Aedes aegypti 5563664 Elongin-B [Q0C7C3]

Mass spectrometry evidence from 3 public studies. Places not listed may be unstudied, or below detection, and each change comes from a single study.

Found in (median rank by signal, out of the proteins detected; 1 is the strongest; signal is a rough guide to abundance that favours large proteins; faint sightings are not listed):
- embryo (Aedes aegypti with Wolbachia pipientis) [no. 460 of 1000 (1 study)]
- testis (Aedes aegypti with Wolbachia pipientis) [no. 810 of 2400 (1 study)]
- Aag-2 cells [no. 650 of 1400 (1 study)]
- midgut [no. 1400 of 2900 (1 study)]